THOC7 – THO complex subunit 7, Homo sapiens [Q6I9Y2] (entries 1 to 233 of 466)

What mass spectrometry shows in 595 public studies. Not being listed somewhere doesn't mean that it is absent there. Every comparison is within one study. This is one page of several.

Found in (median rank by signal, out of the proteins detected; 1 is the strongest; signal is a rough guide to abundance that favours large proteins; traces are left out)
- soleus muscle: rank 920 of 5800 (1 study)
- cultured adipocytes: rank 1100 of 6000 (1 study)
- VCaP cells: rank 1300 of 7100 (1 study)
- CD4+ CAR-T cells: rank 1100 of 5100 (1 study)
- NLF cells: rank 1000 of 3600 (1 study)
- OCI cells: rank 1000 of 2900 (1 study)
- MD55A3 cells: rank 1700 of 7700 (1 study)
- T-ALL cells: rank 1800 of 7500 (1 study)
- Mast97 cells: rank 1900 of 8700 (1 study)
- MAST109 cells: rank 2000 of 8700 (1 study)
- Flp-In T-REx 293 cells: rank 1900 of 8300 (1 study)
- acute myeloid leukemia cells: rank 1400 of 4300 (1 study)
- CD8+ CAR-T cells: rank 1700 of 6400 (1 study)
- VL-17A cells: rank 1700 of 6100 (1 study)
- telencephalic organoids: rank 1600 of 5900 (1 study)
- Jurkat cells: rank 1700 of 6200 (17 studies, middle half 1100 to 2900)
- stem cell-derived islets: rank 1500 of 4700 (1 study)
- intestinal organoid monolayers (Homo sapiens with microbial community): rank 1800 of 6300 (1 study)
- OPM-2 cells: rank 2000 of 8100 (1 study)
- neural progenitor cells: rank 1900 of 7300 (3 studies, 1900 to 3200)
- BT-20 cells: rank 2000 of 8100 (1 study)
- Huh7 cells (Homo sapiens with MERS coronavirus): rank 1900 of 6900 (1 study)
- NBL-S cells: rank 1400 of 3900 (1 study)
- KCNR cells: rank 2100 of 8700 (1 study)
- skin-derived mast cells: rank 1500 of 4100 (1 study)
- HEK293T cells (Homo sapiens with Severe acute respiratory syndrome coronavirus 2): rank 1800 of 5200 (1 study)
- mobilized peripheral blood CD34+ cells: rank 2200 of 8300 (1 study)
- NALM-6 cells: rank 2200 of 8100 (1 study)
- LP-1 cells: rank 2200 of 8100 (1 study)
- SF188 cells: rank 1300 of 2800 (1 study)
- ML-2 cells: rank 1900 of 5800 (1 study)
- QBI-293 cells: rank 2100 of 7000 (1 study)
- AMO-1 cells: rank 1800 of 5300 (1 study)
- Huh7 cells (Homo sapiens with SARS coronavirus): rank 2100 of 6500 (1 study)
- Flp-In 293 cells: rank 2300 of 7700 (1 study)
- ileum: rank 1500 of 3500 (1 study)
- MelJuSo cells: rank 2100 of 6700 (1 study)
- A431 cells: rank 2300 of 7900 (3 studies, 2100 to 3000)
- TEX cells: rank 2200 of 6800 (1 study)
- embryoid bodies: rank 2300 of 7200 (1 study)
- MEL202 R625G-DEG cells: rank 2400 of 7900 (1 study)
- pancreatic cancer cells: rank 2200 of 7000 (2 studies, 2000 to 2500)
- leukemic stem/progenitor cells: rank 2400 of 7800 (1 study)
- N/TERT-1 keratinocytes: rank 2200 of 6900 (1 study)
- HK-2 cells: rank 1800 of 4600 (2 studies, 1200 to 2400)
- CD34+ hematopoietic stem/progenitor cells: rank 2300 of 7000 (1 study)
- T-REx-293 cells: rank 2600 of 8900 (1 study)
- BT-549 cells: rank 2300 of 7200 (2 studies, 2300 to 2400)
- Ramos cells: rank 2100 of 5500 (4 studies, 1100 to 3000)
- EBC-1 cells: rank 2000 of 5000 (2 studies, 1300 to 2600)
- SK-MEL-28 cells: rank 2900 of 11000 (1 study)
- JeKo-1 cells: rank 2100 of 5500 (1 study)
- DAOY cells: rank 2400 of 7000 (1 study)
- HMC3 cells: rank 2500 of 8100 (2 studies, 2100 to 3000)
- HK-2 cells (Homo sapiens with Severe acute respiratory syndrome coronavirus 2): rank 1900 of 4300 (1 study)
- OCI-AML3 cells: rank 2100 of 5200 (2 studies, 1600 to 2500)
- H460 cells: rank 2000 of 4800 (2 studies, 1100 to 2900)
- neurons: rank 2200 of 5800 (1 study)
- AC16 cells (Homo sapiens with Severe acute respiratory syndrome coronavirus 2): rank 1900 of 4400 (1 study)
- MCF-7 cells: rank 2300 of 6500 (18 studies, middle half 2000 to 3100)
- LS180 cells: rank 3000 of 11000 (1 study)
- RS4;11 cells: rank 2200 of 5800 (1 study)
- SW480 cells: rank 2500 of 7400 (6 studies, 2100 to 4700)
- Ishikawa cells: rank 2400 of 6800 (1 study)
- double-positive cells: rank 2200 of 5800 (1 study)
- HL-60 cells: rank 2200 of 5500 (4 studies, 1500 to 2800)
- RH36 cells: rank 1900 of 4300 (1 study)
- KBM-7 cells: rank 2500 of 7500 (1 study)
- KM12 cells: rank 2400 of 6700 (1 study)
- RPMI-8226 cells: rank 2100 of 4900 (3 studies, 420 to 2400)
- SK-N-BE(2)-C cells: rank 2000 of 4700 (1 study)
- cultured cancer cells: rank 2700 of 8300 (1 study)
- CD4+ T cells: rank 2600 of 7700 (2 studies, 1200 to 4100)
- embryonic stem cells: rank 2500 of 7200 (5 studies, 2200 to 3100)
- induced pluripotent stem cells: rank 2600 of 7700 (14 studies, middle half 2400 to 3100)
- Ewing sarcoma cells: rank 2600 of 7300 (1 study)
- monocyte-derived macrophages: rank 2300 of 5800 (3 studies, 1800 to 3600)
- HEK293 cells: rank 2500 of 6900 (35 studies, middle half 2100 to 3300)
- H9 embryonic stem cells: rank 2000 of 4600 (1 study)
- OVCAR-3 cells: rank 2800 of 8700 (2 studies, 2100 to 3600)
- CHME3 cells: rank 1900 of 3800 (1 study)
- EA.hy926 cells: rank 2700 of 7900 (2 studies, 2200 to 3200)
- U1 cells (Homo sapiens with Human immunodeficiency virus 1): rank 2400 of 6400 (1 study)
- Huh7 cells (Homo sapiens with Severe acute respiratory syndrome coronavirus 2): rank 2300 of 5900 (2 studies, 2100 to 2600)
- MIA PaCa-2 cells: rank 2400 of 6100 (7 studies, 1300 to 3500)
- K562 cells: rank 2500 of 6500 (18 studies, middle half 1400 to 2900)
- SW620 cells: rank 2500 of 6800 (3 studies, 2100 to 3800)
- MDA-MB-468 cells: rank 2900 of 8800 (2 studies, 2700 to 3000)
- HT-1080 cells: rank 2800 of 8200 (3 studies, 2500 to 3200)
- U937 cells: rank 2300 of 5400 (6 studies, 420 to 3700)
- cervical squamous cell carcinoma cells: rank 2500 of 6300 (1 study)
- SH-SY5Y cells: rank 2700 of 7500 (12 studies, middle half 2500 to 3500)
- 293T cells: rank 2700 of 7600 (1 study)
- HCT-15 cells: rank 2400 of 5900 (2 studies, 1500 to 3300)
- Hs 578T cells: rank 2400 of 5800 (1 study)
- THP-1 cells (Homo sapiens with Semliki Forest virus): rank 2200 of 4900 (1 study)
- OE33 cells: rank 2300 of 5500 (1 study)
- HEK293T cells: rank 2600 of 6400 (26 studies, middle half 1900 to 3100)
- 293T cells (Homo sapiens with Severe acute respiratory syndrome coronavirus 2): rank 2800 of 7600 (1 study)
- iPSC-derived cardiomyocytes: rank 2500 of 6200 (3 studies, 2400 to 3600)
- PLB-985 cells: rank 2500 of 5900 (1 study)
- NCI-H1975 cells: rank 2900 of 7900 (1 study)
- OV231 cells: rank 2800 of 7200 (1 study)
- SK-N-SH cells (Homo sapiens with Severe acute respiratory syndrome coronavirus 2): rank 2200 of 4600 (1 study)
- Kasumi-1 cells: rank 2400 of 5200 (2 studies, 2300 to 2400)
- trophectoderm-like cells: rank 3000 of 8600 (1 study)
- cancer cell lines: rank 2700 of 6900 (2 studies, 2700 to 2800)
- THP-1 cells: rank 2500 of 5900 (12 studies, middle half 2200 to 2900)
- BE(2)-C cells: rank 2400 of 5400 (2 studies, 2000 to 2900)
- OCI-Ly1 cells: rank 2900 of 7900 (1 study)
- pericytes (Homo sapiens with Severe acute respiratory syndrome coronavirus 2): rank 2700 of 6500 (1 study)
- Huh7 cells: rank 2900 of 7500 (8 studies, middle half 2400 to 3200)
- OCI-AML5 cells: rank 2500 of 5900 (1 study)
- iPSC-derived neural cells: rank 3000 of 8300 (1 study)
- ME-1 cells: rank 2500 of 5800 (1 study)
- BLM cells: rank 2900 of 7700 (1 study)
- HFFF-TERT fibroblasts (Homo sapiens with Human betaherpesvirus 5): rank 2800 of 7000 (2 studies, 2800 to 2900)
- A549 cells (Homo sapiens with Influenza A virus): rank 2800 of 7100 (4 studies, 1800 to 4300)
- U-87 MG cells: rank 3000 of 7900 (2 studies, 2200 to 3800)
- Ewing sarcoma xenograft tumors (Homo sapiens with Mus musculus): rank 2600 of 5600 (1 study)
- memory T cells: rank 2600 of 5500 (1 study)
- pericytes (Homo sapiens with Human immunodeficiency virus 1 with Severe acute respiratory syndrome coronavirus 2): rank 2800 of 6500 (1 study)
- A549 cells: rank 2900 of 7100 (20 studies, middle half 2200 to 3600)
- HEL92.1.7 cells: rank 2600 of 5800 (1 study)
- 22Rv1 cells: rank 2700 of 6300 (4 studies, 2000 to 4000)
- HAP1 cells: rank 2900 of 7100 (10 studies, middle half 2400 to 3700)
- gastric cancer cell lines: rank 3000 of 7500 (1 study)
- fibroblasts (Homo sapiens with Human betaherpesvirus 5): rank 2900 of 6900 (1 study)
- hematopoietic stem cells: rank 2100 of 3500 (1 study)
- iPSC-derived neuronal cells: rank 3100 of 7600 (1 study)
- prostate cancer cells: rank 3200 of 8400 (2 studies, 2300 to 4100)
- HEL cells: rank 2600 of 5500 (1 study)
- SEM cells: rank 3200 of 8100 (1 study)
- OCI-AML2 cells: rank 2600 of 5200 (2 studies, 2400 to 2700)
- luminal progenitor cells: rank 2700 of 5800 (1 study)
- T47D cells: rank 3000 of 6900 (1 study)
- ARPE-19 cells: rank 3200 of 8300 (1 study)
- LM3 cells: rank 2600 of 5300 (1 study)
- SK-MEL-147 cells: rank 3200 of 8000 (1 study)
- colon mucosa: rank 2300 of 4200 (1 study)
- colorectal cancer organoids: rank 2900 of 6300 (2 studies, 2400 to 3300)
- UT-7 cells: rank 2800 of 5900 (1 study)
- Calu-3 cells: rank 3100 of 7400 (2 studies, 2700 to 3500)
- hESC-derived organoids: rank 3100 of 7200 (1 study)
- PSN1 cells: rank 3400 of 8900 (1 study)
- pleura: rank 2700 of 5500 (1 study)
- keratinocytes: rank 2300 of 4100 (2 studies, 2200 to 2400)
- T cells: rank 2100 of 3300 (2 studies, 1800 to 2400)
- HSMM-C3 cells: rank 2400 of 4100 (1 study)
- neutrophils: rank 2300 of 3800 (2 studies, 1100 to 3400)
- SIG-M5 cells: rank 2800 of 5800 (1 study)
- induced neurons: rank 3200 of 7600 (3 studies, 2200 to 4900)
- SNU-C5 cells (Homo sapiens with Escherichia coli): rank 3500 of 9100 (1 study)
- iPSC-derived midbrain progenitor cells: rank 3000 of 6700 (1 study)
- proximal tubular epithelial cells: rank 2900 of 6400 (1 study)
- KARPAS-45 cells: rank 2100 of 3400 (1 study)
- MOLT-4 cells: rank 2800 of 5600 (2 studies, 2500 to 3100)
- melanoma: rank 3200 of 7400 (2 studies, 1900 to 4400)
- MM.1S cells: rank 2800 of 5600 (8 studies, middle half 2200 to 2900)
- A673 cells: rank 3000 of 6300 (1 study)
- MM6 cells: rank 2900 of 5900 (1 study)
- BeWo b30 cells: rank 2200 of 3400 (1 study)
- A549-ACE2 cells: rank 2900 of 6000 (2 studies, 2300 to 3500)
- SK-N-BE(2) cells: rank 2800 of 5600 (1 study)
- imBMEP-A cells: rank 2200 of 3500 (1 study)
- A549 cells (Homo sapiens with Simian adenovirus Y25 with Severe acute respiratory syndrome coronavirus 2): rank 3000 of 6400 (1 study)
- NB4 cells: rank 2900 of 6000 (1 study)
- astrocytes (Homo sapiens with Human immunodeficiency virus 1 with Severe acute respiratory syndrome coronavirus 2): rank 2800 of 5600 (1 study)
- PL-21 cells: rank 2900 of 5700 (1 study)
- A375R cells: rank 2800 of 5600 (1 study)
- SK-MEL-239 cells: rank 2600 of 4700 (1 study)
- LNCaP AI cells: rank 3100 of 6700 (1 study)
- MDA-MB-231 cells: rank 3000 of 6400 (14 studies, middle half 2800 to 3700)
- KG-1 cells: rank 2900 of 6000 (1 study)
- lung adenocarcinoma cells: rank 3200 of 7100 (2 studies, 1300 to 5000)
- mesenchymal stem cells: rank 3100 of 6900 (2 studies, 2700 to 3600)
- PEO1 cells: rank 3000 of 6300 (1 study)
- Hep3B2.1-7 cells: rank 3100 of 6600 (1 study)
- CCRF-CEM cells: rank 2300 of 3600 (1 study)
- P12-ICHIKAWA cells: rank 2200 of 3300 (1 study)
- KMS-34 cells: rank 2600 of 4700 (1 study)
- 1321N1 cells: rank 4000 of 11000 (1 study)
- EOL-1 cells: rank 2900 of 5900 (1 study)
- 451Lu cells: rank 2400 of 4000 (1 study)
- OECM-1 cells: rank 3100 of 6700 (1 study)
- SNU-C5 cells: rank 3400 of 8000 (1 study)
- induced regulatory T cells: rank 2300 of 3500 (1 study)
- KG-1a cells: rank 3000 of 6000 (1 study)
- HSB-2 cells: rank 2200 of 3300 (1 study)
- MOLM-13 cells: rank 3000 of 5800 (3 studies, 1900 to 4500)
- HepG2 cells: rank 3400 of 7700 (13 studies, middle half 3000 to 3600)
- HMy2.C1R cells: rank 3400 of 7700 (1 study)
- SK-N-SH cells (Homo sapiens with West Nile virus): rank 2200 of 3200 (1 study)
- colon organoids: rank 3400 of 7500 (1 study)
- KM12SM cells: rank 3200 of 6700 (1 study)
- KYSE-270 cells: rank 3500 of 8300 (1 study)
- SK-N-SH cells: rank 2200 of 3300 (1 study)
- liver: rank 3100 of 6300 (2 studies, 2000 to 4100)
- Caco-2 cells: rank 3200 of 6800 (3 studies, 2200 to 3400)
- A549-ACE2 cells (Homo sapiens with Severe acute respiratory syndrome coronavirus 2): rank 3000 of 6000 (2 studies, 2300 to 3700)
- SK-N-BE(2) cells (Homo sapiens with Human alphaherpesvirus 3): rank 2900 of 5600 (1 study)
- pericytes: rank 3100 of 6500 (1 study)
- Caki-1 cells: rank 2300 of 3400 (1 study)
- SQ20B cells: rank 2200 of 3200 (1 study)
- RD cells: rank 3400 of 7700 (2 studies, 2400 to 4500)
- urothelial tumoroids: rank 2400 of 3800 (1 study)
- iPS cells: rank 2300 of 3400 (3 studies, 2000 to 3800)
- EGI-1 cells: rank 3000 of 5800 (1 study)
- iPSC-derived midbrain dopaminergic neurons: rank 3200 of 6800 (2 studies, 3000 to 3500)
- HCCLM3 cells: rank 3000 of 5800 (1 study)
- JSQ-3 cells: rank 2300 of 3300 (1 study)
- LUHMES cells: rank 2700 of 4700 (2 studies, 2400 to 3000)
- MFM223 and MDA-MB-231 cells: rank 3300 of 6900 (1 study)
- SiHa cells (Homo sapiens with Human papillomavirus type 16): rank 2500 of 3900 (1 study)
- TIG-3 cells: rank 3300 of 6700 (1 study)
- MEG-01 cells: rank 3400 of 7300 (2 studies, 2400 to 4400)
- THP-1 macrophages: rank 3000 of 5500 (4 studies, 2600 to 3400)
- astrocytes (Homo sapiens with Severe acute respiratory syndrome coronavirus 2): rank 3000 of 5600 (1 study)
- head and neck squamous cell carcinoma tumor: rank 3900 of 9200 (1 study)
- trophoblast stem cells: rank 2900 of 5200 (2 studies, 2700 to 3100)
- SKM-1 cells: rank 3100 of 6000 (1 study)
- skin tumor: rank 3300 of 6500 (1 study)
- SNU-423 cells: rank 3300 of 6600 (1 study)
- A1847 cells: rank 2700 of 4400 (1 study)
- H441 cells: rank 3500 of 7600 (3 studies, 1200 to 4600)
- fibroblasts: rank 3500 of 7300 (3 studies, 2600 to 3700)
- induced hepatocytes: rank 3100 of 5900 (1 study)
- K029A cells: rank 3300 of 6600 (1 study)
- H4 cells: rank 2900 of 5100 (1 study)
- bone marrow plasma cells: rank 2900 of 4900 (2 studies, 1700 to 4000)
- U2OS cells: rank 3400 of 6700 (9 studies, middle half 2800 to 3900)
- DLD-1 cells: rank 3600 of 7800 (4 studies, 1400 to 4000)
- RKO cells: rank 3500 of 7100 (4 studies, 2100 to 4100)